== Ovis aries JEQ12_003936 Laminin subunit gamma-1 ==

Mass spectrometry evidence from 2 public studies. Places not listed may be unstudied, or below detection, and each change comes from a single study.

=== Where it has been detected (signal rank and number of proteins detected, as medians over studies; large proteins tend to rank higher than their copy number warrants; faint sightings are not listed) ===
• liver; no. 1900 of 4800 (1 study)

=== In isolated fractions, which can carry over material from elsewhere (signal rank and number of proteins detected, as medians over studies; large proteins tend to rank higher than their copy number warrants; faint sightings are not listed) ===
• amniotic epithelial cells, culture medium; no. 110 of 2400 (1 study)
• amniotic epithelial cells, microvesicle-depleted culture medium; no. 140 of 2100 (1 study)